Title: Sphingomyelin composition of activated human peripheral blood T cell blasts

Peripheral blood mononuclear cells from buffy coats were stimulated in culture with phytohemagglutinin and interleukin-2, which drives T cells to proliferate as large activated blasts. Untreated blasts were extracted and their sphingomyelins measured by reversed-phase LC-MS in positive ion mode. Sphingomyelins are sphingolipids with a phosphocholine head group that help organise plasma membrane domains.

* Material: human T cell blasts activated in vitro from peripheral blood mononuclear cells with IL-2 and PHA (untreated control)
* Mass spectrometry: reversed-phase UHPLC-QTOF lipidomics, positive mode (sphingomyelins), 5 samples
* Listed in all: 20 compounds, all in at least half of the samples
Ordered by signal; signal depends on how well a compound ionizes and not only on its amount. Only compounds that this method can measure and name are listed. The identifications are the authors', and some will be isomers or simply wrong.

* SM 18:1;O2/16:0
* SM 18:1;O2/24:1
* SM 18:1;O2/24:0
* SM 18:1;O2/22:0
* SM 18:2;O2/24:1
* SM 18:0;O2/16:0
* SM 18:2;O2/16:0
* SM 18:1;O2/18:0
* SM 18:2;O2/18:0
* SM 18:1;O2/20:0
* SM 18:1;O2/15:0
* SM 18:1;O2/14:0
* SM 18:0;O2/24:0
* SM 18:0;O2/22:0
* SM 18:2;O2/22:0
* SM 18:1;O2/17:0
* SM 18:0;O2/18:0
* SM 18:2;O2/20:0
* SM 18:0;O2/14:0
* SM 18:1;O2/16:0;O

Palmitoyl sphingomyelin (SM 18:1;O2/16:0) is the largest species, but the nervonoyl species SM 18:1;O2/24:1 makes up nearly a fifth of the sphingomyelin signal, a larger share than in the Jurkat leukemia line.